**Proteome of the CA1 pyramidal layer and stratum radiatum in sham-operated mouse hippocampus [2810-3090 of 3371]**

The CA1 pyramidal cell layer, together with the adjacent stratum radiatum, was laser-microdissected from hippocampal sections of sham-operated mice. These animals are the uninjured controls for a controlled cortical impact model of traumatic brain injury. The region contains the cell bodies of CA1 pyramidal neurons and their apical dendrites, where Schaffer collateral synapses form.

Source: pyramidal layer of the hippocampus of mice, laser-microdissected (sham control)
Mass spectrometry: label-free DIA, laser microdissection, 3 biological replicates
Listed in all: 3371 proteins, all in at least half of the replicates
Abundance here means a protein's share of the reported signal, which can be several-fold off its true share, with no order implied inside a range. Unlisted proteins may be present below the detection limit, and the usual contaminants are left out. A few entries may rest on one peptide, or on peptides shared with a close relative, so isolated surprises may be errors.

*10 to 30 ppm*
symbol	protein
Abhd6	Monoacylglycerol lipase ABHD6
Acss1	Acetyl-coenzyme A synthetase 2-like, mitochondrial
Adcy1	Adenylate cyclase type 1
Adcy5	Adenylate cyclase type 5
Arhgap26	Rho GTPase-activating protein 26
Arl6ip1	ADP-ribosylation factor-like protein 6-interacting protein 1
Avl9	Late secretory pathway protein AVL9 homolog
Bag4	BAG family molecular chaperone regulator 4
Bud31	Protein BUD31 homolog
Cad	Multifunctional protein CAD
Calu	Calumenin
Camlg	Guided entry of tail-anchored proteins factor CAMLG
Capn5	Calpain-5
Cd151	CD151 antigen
Cdh10	Cadherin-10
Cdk16	Cyclin-dependent kinase 16
Chmp3	Charged multivesicular body protein 3
Ciapin1	Anamorsin
Clmn	Calmin
Cnnm3	Metal transporter CNNM3
Cpq	Carboxypeptidase Q
Ctnna1	Catenin alpha-1
Cyp2d11	Cytochrome P450 2D11
Dcaf8	DDB1- and CUL4-associated factor 8
Ddah2	Putative hydrolase DDAH2
Dnajb2	DnaJ homolog subfamily B member 2
Dusp28	Dual specificity phosphatase 28
Efr3a	Protein EFR3 homolog A
Eif2b2	Translation initiation factor eIF2B subunit beta
Eif3m	Eukaryotic translation initiation factor 3 subunit M
Elp2	Elongator complex protein 2
Emc4	ER membrane protein complex subunit 4
Eml4	Echinoderm microtubule-associated protein-like 4
Epha7	Ephrin type-A receptor 7
Erg28	Ergosterol biosynthetic protein 28 homolog
Fbxl15	F-box/LRR-repeat protein 15
Fermt2	Fermitin family homolog 2
Fsd1l	FSD1-like protein
Galc	Galactocerebrosidase
Gbe1	1,4-alpha-glucan-branching enzyme
Ggact	Gamma-glutamylaminecyclotransferase
Gldc	Glycine dehydrogenase (decarboxylating), mitochondrial
Gmppa	Mannose-1-phosphate guanylyltransferase regulatory subunit alpha
Gpcpd1	Glycerophosphocholine phosphodiesterase GPCPD1
Gprc5b	G-protein coupled receptor family C group 5 member B
Hapln3	Hyaluronan and proteoglycan link protein 3
Hdhd3	Haloacid dehalogenase-like hydrolase domain-containing protein 3
Hid1	Protein HID1
Hmgcs1	Hydroxymethylglutaryl-CoA synthase, cytoplasmic
Ide	Insulin-degrading enzyme
Iqsec3	IQ motif and SEC7 domain-containing protein 3
Itpa	Inosine triphosphate pyrophosphatase
Kctd4	BTB/POZ domain-containing protein KCTD4
Lamtor1	Ragulator complex protein LAMTOR1
Lcp1	Plastin-2
Lemd3	Inner nuclear membrane protein Man1
Lgi2	Leucine-rich repeat LGI family member 2
Llgl1	Lethal(2) giant larvae protein homolog 1
Lrfn1	Leucine-rich repeat and fibronectin type III domain-containing protein 1
Marcksl1	MARCKS-related protein
Metap1	Methionine aminopeptidase 1
Mfsd4a	Major facilitator superfamily domain-containing protein 4A
Mlec	Malectin
Mpc2	Mitochondrial pyruvate carrier 2
Mrpl4	Large ribosomal subunit protein uL4m
Mtss2	Protein MTSS 2
Myo1d	Unconventional myosin-Id
Nop58	Nucleolar protein 58
Nos1ap	Carboxyl-terminal PDZ ligand of neuronal nitric oxide synthase protein
Nrbp1	Nuclear receptor-binding protein
Nrbp2	Nuclear receptor-binding protein 2
Nudt16l1	Tudor-interacting repair regulator protein
Numa1	Nuclear mitotic apparatus protein 1
Osbp2	Oxysterol-binding protein 2
Pick1	PRKCA-binding protein
Pitpnc1	Cytoplasmic phosphatidylinositol transfer protein 1
Pom121	Nuclear envelope pore membrane protein POM 121
Ppp1r1b	Protein phosphatase 1 regulatory subunit 1B
Prrc2c	Protein PRRC2C
Ranbp10	Ran-binding protein 10
Rapgefl1	Rap guanine nucleotide exchange factor-like 1
Rbm4/Rbm4b	RNA-binding protein 4
Reps2	RalBP1-associated Eps domain-containing protein 2
Rilpl1	RILP-like protein 1
Scamp3	Secretory carrier-associated membrane protein 3
Scrg1	Scrapie-responsive protein 1
Sema7a	Semaphorin-7A
Slc12a9	Solute carrier family 12 member 9
Slc30a9	Proton-coupled zinc antiporter SLC30A9, mitochondrial
Snx1	Sorting nexin-1
Sparcl1	SPARC-like protein 1
Supt5h	Transcription elongation factor SPT5
Tbc1d22a	TBC1 domain family member 22A
Tbck	TBC domain-containing protein kinase-like protein
Tenm2	Teneurin-2
Tjp1	Tight junction protein 1
Tmx1	Thioredoxin-related transmembrane protein 1
Tnpo3	Transportin-3
Tppp3	Tubulin polymerization-promoting protein family member 3
Tra2b	Transformer-2 protein homolog beta
Tsc22d1	TSC22 domain family protein 1
Ttl	Tubulin--tyrosine ligase
Tubgcp2	Gamma-tubulin complex component 2
Uap1	UDP-N-acetylhexosamine pyrophosphorylase
Ube2f	NEDD8-conjugating enzyme UBE2F
Usp8	Ubiquitin carboxyl-terminal hydrolase 8
Wdr20	WD repeat-containing protein 20
Xpo5	Exportin-5
Yy1	Transcriptional repressor protein YY1
Zer1	Protein zer-1 homolog
Znf428	Zinc finger protein 428

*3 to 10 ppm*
gene	description
Abcd3	ATP-binding cassette sub-family D member 3
Acaa1a	3-ketoacyl-CoA thiolase A, peroxisomal
Acbd5	Acyl-CoA-binding domain-containing protein 5
Acp6	Lysophosphatidic acid phosphatase type 6
Acss2	Acetyl-coenzyme A synthetase, cytoplasmic
Aip	AH receptor-interacting protein
Aldh18a1	Delta-1-pyrroline-5-carboxylate synthase
Als2	Alsin
Ankfy1	Rabankyrin-5
Ano3/Ano4	Anoctamin-3
Anxa2	Annexin A2
Ap3m1	AP-3 complex subunit mu-1
Apbb1	Amyloid beta precursor protein binding family B member 1
Arfgef2	Brefeldin A-inhibited guanine nucleotide-exchange protein 2
Arhgap21	Rho GTPase-activating protein 21
Arhgap23	Rho GTPase-activating protein 23
Arpc1b	Actin-related protein 2/3 complex subunit 1B
Arpp21	cAMP-regulated phosphoprotein 21
Atg16l1	Autophagy-related protein 16-1
Atp2c1	Calcium-transporting ATPase type 2C member 1
B3gat3	Galactosylgalactosylxylosylprotein 3-beta-glucuronosyltransferase 3
Bckdk	Branched-chain alpha-ketoacid dehydrogenase kinase
Cacna1b	Voltage-dependent N-type calcium channel subunit alpha-1B
Cacna1c	Voltage-dependent L-type calcium channel subunit alpha-1C
Cadm1	Cell adhesion molecule 1
Chga	Chromogranin-A
Chl1	Neural cell adhesion molecule L1-like protein
Chmp1b1	Charged multivesicular body protein 1B1
Chmp7	Charged multivesicular body protein 7
Cnnm1	Metal transporter CNNM1
Coil	Coilin
Col1a1	Collagen alpha-1(I) chain
Copg1	Coatomer subunit gamma-1
Cpeb4/Cpeb3/Cpeb2	Cytoplasmic polyadenylation element-binding protein 4
Cpne2	Copine-2
Cpox	Oxygen-dependent coproporphyrinogen-III oxidase, mitochondrial
Cpped1	Serine/threonine-protein phosphatase CPPED1
Ctr9	RNA polymerase-associated protein CTR9 homolog
Ctsa	Lysosomal protective protein
Cwc15	Spliceosome-associated protein CWC15 homolog
Daam1	Disheveled-associated activator of morphogenesis 1
Dcun1d5	DCN1-like protein 5
Ddhd2	Triacylglycerol hydrolase DDHD2
Ddx19a	ATP-dependent RNA helicase DDX19A
Dgkh	Diacylglycerol kinase eta
Dmd	Dystrophin
Dnajc8	DnaJ homolog subfamily C member 8
Ecsit	Evolutionarily conserved signaling intermediate in Toll pathway, mitochondrial
Epha6	Ephrin type-A receptor 6
Eps15	Epidermal growth factor receptor substrate 15
Exosc6	Exosome complex component MTR3
Fdps	Farnesyl pyrophosphate synthase
Fmr1	Fragile X messenger ribonucleoprotein 1
Fnta	Protein farnesyltransferase/geranylgeranyltransferase type-1 subunit alpha
Frmpd4	FERM and PDZ domain-containing protein 4
Gcdh	Glutaryl-CoA dehydrogenase, mitochondrial
Gfpt1	Glutamine--fructose-6-phosphate aminotransferase [isomerizing] 1
Glmp	Glycosylated lysosomal membrane protein
Gskip	GSK3B-interacting protein
Gstk1	Glutathione S-transferase kappa 1
Hars2	Histidine--tRNA ligase, mitochondrial
Hspb1	Heat shock protein beta-1
Ift22	Intraflagellar transport protein 22 homolog
Igf1r	Insulin-like growth factor 1 receptor
Isoc2a	Isochorismatase domain-containing protein 2A
Itgav	Integrin alpha-V
Itgb8	Integrin beta-8
Kcnj3	G protein-activated inward rectifier potassium channel 1
Kif3a	Kinesin-like protein KIF3A
Lamp5	Lysosome-associated membrane glycoprotein 5
Limch1	LIM and calponin homology domains-containing protein 1
Lrrc8a	Volume-regulated anion channel subunit LRRC8A
Lysmd1	LysM and putative peptidoglycan-binding domain-containing protein 1
Lzts3	Leucine zipper putative tumor suppressor 3
M6pr	Cation-dependent mannose-6-phosphate receptor
Macrod1	ADP-ribose glycohydrolase MACROD1
Map1lc3a	Microtubule-associated protein 1 light chain 3 alpha
Mapk1ip1l	MAPK-interacting and spindle-stabilizing protein-like
Mcee	Methylmalonyl-CoA epimerase, mitochondrial
Micos10	MICOS complex subunit Mic10
Mmut	Methylmalonyl-CoA mutase, mitochondrial
Mrpl19	Large ribosomal subunit protein bL19m
Mrpl21	Large ribosomal subunit protein bL21m
Mrpl22	Large ribosomal subunit protein uL22m
Mrpl38	Large ribosomal subunit protein mL38
Mrpl50	Large ribosomal subunit protein mL50
Mrps23	Small ribosomal subunit protein mS23
Mrps35	Small ribosomal subunit protein mS35
Mtmr1	Phosphatidylinositol-3-phosphate phosphatase MTMR1
Mydgf	Myeloid-derived growth factor
Naprt	Nicotinate phosphoribosyltransferase
Nrdc	Nardilysin
Nt5c3a	Cytosolic 5'-nucleotidase 3A
Nup107	Nuclear pore complex protein Nup107
Nup188	Nucleoporin NUP188
Nup98	Nuclear pore complex protein Nup98-Nup96
Osbpl2	Oxysterol-binding protein-related protein 2
Pank2	Pantothenate kinase 2, mitochondrial
Paox	Peroxisomal N(1)-acetyl-spermine/spermidine oxidase
Pbdc1	Protein PBDC1
Pdlim5	PDZ and LIM domain protein 5
Pgs1	CDP-diacylglycerol--glycerol-3-phosphate 3-phosphatidyltransferase, mitochondrial
Plppr2	Phospholipid phosphatase-related protein type 2
Plxnb2	Plexin-B2
Poldip3	Polymerase delta-interacting protein 3
Ppip5k1	Inositol hexakisphosphate and diphosphoinositol-pentakisphosphate kinase 1
Ppp1r12c	Protein phosphatase 1 regulatory subunit 12C
Pptc7	Protein phosphatase PTC7 homolog
Prex1	Phosphatidylinositol 3,4,5-trisphosphate-dependent Rac exchanger 1 protein
Ptcd3	Small ribosomal subunit protein mS39
Ptprj	Receptor-type tyrosine-protein phosphatase eta
Pycr2	Pyrroline-5-carboxylate reductase 2
Rab11fip2	Rab11 family-interacting protein 2
Rbm15	RNA-binding protein 15
Rgs10	Regulator of G-protein signaling 10
Rhog	Rho-related GTP-binding protein RhoG
RO60	RNA-binding protein Ro60
Rpl35	Large ribosomal subunit protein uL29
Rrp1	Ribosomal RNA processing protein 1 homolog A
Safb2	Scaffold attachment factor B2
Sart1	U4/U6.U5 tri-snRNP-associated protein 1
Sbds	Ribosome maturation protein SBDS
Scarb2	Lysosome membrane protein 2
Sec16a	Protein transport protein Sec16A
Shc3	SHC-transforming protein 3
Shoc2	Leucine-rich repeat protein SHOC-2
Skic8	Superkiller complex protein 8
Slc20a2	Sodium-dependent phosphate transporter 2
Slc27a1	Long-chain fatty acid transport protein 1
Slc39a12	Zinc transporter ZIP12
Smap1	Stromal membrane-associated protein 1
Smc3	Structural maintenance of chromosomes protein 3
Sorbs2	Sorbin and SH3 domain-containing protein 2
Sorcs2	VPS10 domain-containing receptor SorCS2
Sos1	Son of sevenless homolog 1
Spryd4	SPRY domain-containing protein 4
Stau2	Double-stranded RNA-binding protein Staufen homolog 2
Sugp2	SURP and G-patch domain-containing protein 2
Taco1	Translational activator of cytochrome c oxidase 1
Tars2	Threonine--tRNA ligase, mitochondrial
Tbc1d10a	TBC1 domain family member 10A
Tdrkh	Tudor and KH domain-containing protein
Tex2	Testis-expressed protein 2
Timm44	Mitochondrial import inner membrane translocase subunit TIM44
Tinagl1	Tubulointerstitial nephritis antigen-like
Tmx4	Thioredoxin-related transmembrane protein 4
Tnfrsf21	Tumor necrosis factor receptor superfamily member 21
Tomm40	Mitochondrial import receptor subunit TOM40 homolog
Tp53bp1	TP53-binding protein 1
Tpd52l2	Tumor protein D54
Trappc2l	Trafficking protein particle complex subunit 2-like protein
Tsc2	Tuberin
Tspyl4	Testis-specific Y-encoded-like protein 4
Tssc4	U5 small nuclear ribonucleoprotein TSSC4
Ttc1	Tetratricopeptide repeat protein 1
Ttc38	Tetratricopeptide repeat protein 38
Uba6	Ubiquitin-like modifier-activating enzyme 6
Ube2r2	Ubiquitin-conjugating enzyme E2 R2
Uck1	Uridine-cytidine kinase 1
Ufd1	Ubiquitin recognition factor in ER-associated degradation protein 1
Ufsp2	Ufm1-specific protease 2
Unc80	Protein unc-80 homolog
Usp47	Ubiquitin carboxyl-terminal hydrolase 47
Uvrag	UV radiation resistance-associated protein
Vars2	Valine--tRNA ligase, mitochondrial
Washc5	WASH complex subunit 5
Wdr33	pre-mRNA 3' end processing protein WDR33
Xrn1	5'-3' exoribonuclease 1
Yipf3	Protein YIPF3
Zzef1	Zinc finger ZZ-type and EF-hand domain-containing protein 1